== Human 3-minute salivary pellicle formed in situ on bovine enamel ==

The acquired pellicle is the thin protein film that adsorbs from saliva onto tooth and restoration surfaces within minutes of exposure. It sets the stage for bacterial attachment and protects enamel. Here, slabs of bovine enamel were worn in the buccal sulcus of the lower jaw of healthy non-smoking volunteers for 3 minutes. The adsorbed proteins were then eluted, separated by SDS-PAGE and identified by tandem mass spectrometry against human sequences.

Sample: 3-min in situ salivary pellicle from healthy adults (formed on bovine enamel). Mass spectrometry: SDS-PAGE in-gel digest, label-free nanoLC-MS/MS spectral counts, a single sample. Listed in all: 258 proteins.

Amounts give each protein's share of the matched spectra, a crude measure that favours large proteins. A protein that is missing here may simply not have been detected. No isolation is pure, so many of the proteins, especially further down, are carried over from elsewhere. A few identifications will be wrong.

ZG16B: 6.6%; LYZ: 5%, known location: secreted; TGM3: 2.5%, known location: cytoplasm; AMY1A: 2.2%; KRT13: 2.1%; KRT4: 2%; PIP: 1.5%, known location: secreted; ALB: 1.5%, known location: secreted; KRT5: 1.5%, known location: cytoplasm; KRT14: 1.3%, known location: cytoplasm and nucleus; CST1: 1.2%, known location: secreted; ACTG1: 1%, known location: cytoplasm and cytoskeleton; KRT6A: 1%.
KRT16: 0.98%; DSP: 0.86%, known location: cell junction and desmosome; SPARCL1: 0.83%, known location: secreted and extracellular space; SLPI: 0.81%, known location: secreted; C4B: 0.73%, known location: secreted and synapse; LTF: 0.71%, known location: secreted and cytoplasmic granule; BPIFA2: 0.71%, known location: secreted; KRT76: 0.71%; THBS1: 0.68%, known location: secreted and cell surface; CRISP3: 0.66%, known location: secreted; SFN: 0.66%, known location: cytoplasm and nucleus; S100A9: 0.65%, known location: secreted and cytoplasm; S100A8: 0.63%, known location: secreted and cytoplasm.
P0DOX5 (Immunoglobulin gamma-1 heavy chain): 0.63%, known location: secreted and cell membrane; CRNN: 0.61%, known location: cytoplasm; ANXA1: 0.6%, known location: nucleus and cytoplasm; APOA1: 0.58%, known location: secreted; QSOX1: 0.58%, known location: Golgi and secreted; IGKC: 0.56%, known location: secreted and cell membrane; CST2: 0.55%, known location: secreted; HSPA5: 0.55%, known location: endoplasmic reticulum and melanosome; LPO: 0.55%, known location: secreted and cytoplasm; CA6: 0.53%, known location: secreted; CST5: 0.5%, known location: secreted; DSG1: 0.5%, known location: cell membrane and cell junction; HRNR: 0.5%, known location: cytoplasmic granule.
ANXA2: 0.5%, known location: secreted and extracellular space; CSTB: 0.45%, known location: cytoplasm and nucleus; PPIB: 0.43%, known location: virion and endoplasmic reticulum; SERPINB1: 0.43%, known location: secreted and cytoplasm; P4HB: 0.43%, known location: endoplasmic reticulum and melanosome; SERPINB3: 0.42%, known location: cytoplasm; AZGP1: 0.42%, known location: secreted; A2ML1: 0.42%, known location: secreted; B2M: 0.42%, known location: secreted and cell surface; PDIA4: 0.42%, known location: endoplasmic reticulum and melanosome; HSP90AB1: 0.42%, known location: cytoplasm and melanosome; MGP: 0.4%, known location: secreted; IGHA1: 0.38%, known location: secreted and cell membrane.
ENO1: 0.37%, known location: cytoplasm and cell membrane; PIGR: 0.37%, known location: cell membrane and secreted; MPO: 0.37%, known location: lysosome; GAPDH: 0.35%, known location: cytoplasm and cytosol; TXN: 0.35%, known location: nucleus and cytoplasm; PRR27: 0.33%, known location: secreted; HSPB1: 0.33%, known location: cytoplasm and nucleus; YWHAZ: 0.33%, known location: cytoplasm and melanosome; PKM: 0.33%, known location: cytoplasm and nucleus; CFH: 0.32%, known location: secreted; FABP5: 0.3%, known location: cytoplasm and nucleus; SERPINB13: 0.3%, known location: cytoplasm; JUP: 0.3%, known location: cell junction and adherens junction.
ARG1: 0.28%, known location: cytoplasm and cytoplasmic granule; CST3: 0.28%, known location: secreted; FBLN5: 0.27%, known location: secreted and extracellular space; SERPINB5: 0.27%, known location: secreted and extracellular space; PPIA: 0.27%, known location: cytoplasm and secreted; CRABP2: 0.27%, known location: cytoplasm and endoplasmic reticulum; SPRR3: 0.27%, known location: cytoplasm; DSG3: 0.27%, known location: cell membrane and cell junction; EEF1A1P5: 0.27%, known location: cytoplasm; LEG1: 0.25%, known location: secreted; HSPA1A/HSPA1B: 0.25%, known location: cytoplasm and nucleus; GSN: 0.25%, known location: cytoplasm and cytoskeleton; CALR: 0.23%, known location: endoplasmic reticulum and cytoplasm.
SPINK5: 0.23%, known location: secreted; GAS6: 0.23%, known location: secreted; CSTA: 0.23%, known location: cytoplasm; CST4: 0.23%, known location: secreted; DSC1: 0.23%, known location: cell membrane and cell junction; IGHM: 0.23%, known location: secreted and cell membrane; PRDX1: 0.23%, known location: cytoplasm and melanosome; IGHG2: 0.22%, known location: secreted and cell membrane; HSP90AA1: 0.22%, known location: nucleus and cytoplasm; MAMDC2: 0.22%, known location: secreted and extracellular space; TUBB4B: 0.22%, known location: cytoplasm and cytoskeleton; HTRA1: 0.22%, known location: cell membrane and secreted; NCCRP1: 0.22%, known location: cytoplasm.
CLIC1: 0.2%, known location: nucleus and cytoplasm; FCGBP: 0.2%, known location: secreted; EZR: 0.2%, known location: apical cell membrane and cell projection; IGLC1/IGLL5: 0.2%, known location: secreted and cell membrane; QPCT: 0.2%, known location: secreted; EFEMP1: 0.2%, known location: secreted and extracellular space; MUC7: 0.2%, known location: secreted; NUCB2: 0.2%, known location: Golgi and membrane; KRT78: 0.2%; SEMG1: 0.2%, known location: secreted; ALDOA: 0.2%, known location: cytoplasm and myofibril; RNASE4: 0.18%, known location: secreted; KRT19: 0.18%.
KLK10: 0.18%, known location: secreted; ACTN1: 0.18%, known location: cytoplasm and cytoskeleton; FLG2: 0.18%, known location: cytoplasm and cytoplasmic granule; PAM: 0.18%, known location: cytoplasmic vesicle and secretory vesicle membrane; CTSD: 0.18%, known location: lysosome and melanosome; ALDH3A1: 0.18%, known location: cytoplasm; PRDX5: 0.18%, known location: mitochondrion and cytoplasm; IGLC2/IGLC3: 0.17%, known location: secreted and cell membrane; DCD: 0.17%, known location: secreted and membrane; TUBA1A/TUBA1B/TUBA1C: 0.17%, known location: cytoplasm and cytoskeleton; KRT17: 0.17%, known location: cytoplasm; GDI2: 0.17%, known location: cytoplasm and membrane; KPRP: 0.17%, known location: cytoplasm.
PEBP1: 0.15%, known location: cytoplasm; NAGK: 0.15%; PGK1: 0.15%, known location: cytoplasm and cytosol; FGB: 0.15%, known location: secreted; KRT85: 0.15%; KRT34: 0.15%; PGD: 0.15%, known location: cytoplasm; CFL1: 0.15%, known location: nucleus and cytoplasm; LCN1: 0.15%, known location: secreted; PRDX6: 0.15%, known location: cytoplasm and lysosome; PDIA6: 0.15%, known location: endoplasmic reticulum and cell membrane; RPS27A: 0.15%, known location: cytoplasm and nucleus; SFRP1: 0.15%, known location: secreted.
C3: 0.15%, known location: secreted and cell surface; SERPINA1: 0.15%, known location: secreted and endoplasmic reticulum; HSPA8: 0.13%, known location: cytoplasm and melanosome; PDCD6: 0.13%, known location: endoplasmic reticulum and cytoplasmic vesicle; FUCA1: 0.13%, known location: lysosome; H4C1: 0.13%, known location: nucleus and chromosome; S100A11: 0.13%, known location: cytoplasm and nucleus; DEFA1/DEFA3: 0.13%, known location: secreted; TF: 0.13%, known location: secreted; TPI1: 0.12%, known location: cytoplasm; IL1RN: 0.12%, known location: secreted and cytoplasm; PFN1: 0.12%, known location: cytoplasm and cytoskeleton; SEMG2: 0.12%, known location: secreted.
DMBT1: 0.12%, known location: secreted; AZU1: 0.12%, known location: cytoplasmic granule membrane; YWHAB: 0.12%, known location: cytoplasm and melanosome; TPT1: 0.12%, known location: cytoplasm; APCS: 0.12%, known location: secreted; YWHAE: 0.12%, known location: nucleus and cytoplasm; ACTN4: 0.12%, known location: nucleus and cytoplasm; GSTP1: 0.12%, known location: cytoplasm and mitochondrion; SRSF3: 0.1%, known location: nucleus and cytoplasm; ARF1/ARF3: 0.1%, known location: Golgi and synapse; CALML3: 0.1%; HSP90B1: 0.1%, known location: endoplasmic reticulum and sarcoplasmic reticulum lumen; KRT80: 0.1%.
ERO1A: 0.1%, known location: endoplasmic reticulum and Golgi; RPL12: 0.1%, known location: cytoplasm; LGALS7: 0.1%, known location: cytoplasm and nucleus; GCA: 0.1%, known location: cytoplasm and cytoplasmic granule membrane; FBLN1: 0.1%, known location: secreted and extracellular space; MUC5B: 0.1%, known location: secreted; PLOD1: 0.1%, known location: rough endoplasmic reticulum membrane; PLS3: 0.1%, known location: cytoplasm; KRT3: 0.1%; RPSA: 0.083%, known location: cell membrane and cytoplasm; NME1: 0.083%, known location: cytoplasm and nucleus; EIF6: 0.083%, known location: cytoplasm and nucleus; CAPG: 0.083%, known location: nucleus and cytoplasm.
BPIFB1: 0.083%, known location: secreted; IGHA2: 0.083%, known location: secreted and cell membrane; RNASE3: 0.083%, known location: secreted; IVL: 0.083%, known location: cytoplasm; LGALS3BP: 0.083%, known location: secreted and extracellular space; CASP14: 0.083%, known location: cytoplasm and nucleus; MYH9: 0.083%, known location: cytoplasm and cytoskeleton; LMNA: 0.083%, known location: nucleus and nucleoplasm; CAPN1: 0.083%, known location: cytoplasm and cell membrane; NHERF1: 0.083%, known location: cytoplasm and apical cell membrane; LCN2: 0.083%, known location: secreted and cytoplasmic granule lumen; EEF2: 0.083%, known location: cytoplasm and nucleus; CAT: 0.083%, known location: peroxisome.
KRT36: 0.083%; CDSN: 0.066%, known location: secreted; FAM129B: 0.066%; KRT82: 0.066%; BPIFB2: 0.066%, known location: secreted; CXCL5: 0.066%, known location: secreted; CHID1: 0.066%, known location: secreted and lysosome; SERPINB12: 0.066%, known location: cytoplasm; GGCT: 0.066%; HDGF: 0.066%, known location: nucleus and cytoplasm; JCHAIN: 0.066%, known location: secreted; KLK1: 0.066%; RPL22: 0.066%, known location: cytoplasm.
FASN: 0.066%, known location: cytoplasm and melanosome; TAGLN2: 0.066%; TGM1: 0.066%, known location: membrane; SH3BGRL3: 0.066%, known location: cytoplasm and cytosol; PDIA3: 0.066%, known location: endoplasmic reticulum and melanosome; CLCA4: 0.066%, known location: cell membrane and apical cell membrane; CHMP4B: 0.066%, known location: cytoplasm and cytosol; CHI3L2: 0.066%, known location: secreted; APOE: 0.066%, known location: secreted and extracellular space; TUBB: 0.066%, known location: cytoplasm and cytoskeleton; KRT84: 0.066%; CALML5: 0.066%; ECM1: 0.066%, known location: secreted and extracellular space.
ST13: 0.066%, known location: cytoplasm; GPI: 0.066%, known location: cytoplasm and secreted; HNRNPK: 0.066%, known location: cytoplasm and nucleus; LDHA: 0.066%, known location: cytoplasm; NACA: 0.066%, known location: cytoplasm and nucleus; HMGB1: 0.066%, known location: nucleus and chromosome; PRTN3: 0.066%, known location: cytoplasmic granule and secreted; IQGAP1: 0.066%, known location: cell membrane and nucleus; RACK1: 0.05%, known location: cell membrane and cytoplasm; CBR1: 0.05%, known location: cytoplasm; DSC2: 0.05%, known location: cell membrane and cell junction; EFEMP2: 0.05%, known location: secreted and extracellular space; AHSG: 0.05%, known location: secreted.
FGA: 0.05%, known location: secreted; FGG: 0.05%, known location: secreted; LGALS3: 0.05%, known location: cytoplasm and nucleus; MANF: 0.05%, known location: secreted and endoplasmic reticulum; S100A14: 0.05%, known location: cytoplasm; P0DOX7 (Immunoglobulin kappa light chain): 0.05%, known location: secreted and cell membrane; PEBP4: 0.05%, known location: secreted; VAT1: 0.05%, known location: cytoplasm and mitochondrion; TIMP1: 0.05%, known location: secreted; SPRR1A: 0.05%, known location: cytoplasm; SBSN: 0.05%, known location: secreted; S100A6: 0.05%, known location: nucleus and cytoplasm; RNASET2: 0.05%, known location: secreted and lysosome.
RAN: 0.05%, known location: nucleus and cytoplasm; TRIP10: 0.05%, known location: cytoplasm and cytoskeleton; SERPINB4: 0.05%, known location: cytoplasm; CTSL: 0.05%, known location: lysosome and apical cell membrane; PLTP: 0.05%, known location: secreted and nucleus; FLG: 0.05%, known location: cytoplasmic granule; ARHGDIB: 0.05%, known location: cytoplasm and cytosol; PRKCSH: 0.05%, known location: endoplasmic reticulum; GRN: 0.05%, known location: secreted and lysosome; IDUA: 0.05%, known location: lysosome; MMP7: 0.05%, known location: secreted and extracellular space; NDRG1: 0.05%, known location: cytoplasm and cytosol; PADI1: 0.05%, known location: cytoplasm.
NPEPPS: 0.05%, known location: cytoplasm and cytosol; CTSH: 0.05%, known location: lysosome; SRSF1: 0.05%, known location: cytoplasm and nucleus; TTN: 0.05%, known location: cytoplasm and nucleus; ENDOU: 0.05%, known location: secreted; YWHAQ: 0.05%, known location: cytoplasm; TUBA4A: 0.05%, known location: cytoplasm and cytoskeleton; SERPINA3: 0.05%, known location: secreted; ANXA8L1: 0.05%; CDH1: 0.05%, known location: cell junction and adherens junction; VTN: 0.05%, known location: secreted and extracellular space.

Secreted salivary proteins are prominent: ZG16B, lysozyme, amylase, prolactin-inducible protein and the cystatins SN, SA and D, along with lactoperoxidase and carbonic anhydrase 6. Mucosal epithelial proteins also appear, including keratins 13, 4 and 76, cornulin and transglutaminase 3, which likely come from desquamated cells of the buccal mucosa next to the specimen. Plasma proteins such as albumin, apolipoprotein A-I and complement C4-B probably reach the mouth through gingival crevicular fluid. Values are each protein's share of the total spectral counts in the sample, not absolute amounts.